== Felis catus Methylmalonyl-CoA mutase, mitochondrial (MMUT) ==

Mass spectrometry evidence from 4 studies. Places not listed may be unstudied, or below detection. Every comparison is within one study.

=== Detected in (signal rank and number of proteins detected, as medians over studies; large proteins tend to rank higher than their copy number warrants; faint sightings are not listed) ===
renal cortex	#220 of 2600 (1 study)
oocytes	#330 of 3200 (1 study)
renal medulla	#340 of 2400 (1 study)
brain	#840 of 1300 (1 study)
skeletal muscle	#1300 of 2100 (1 study)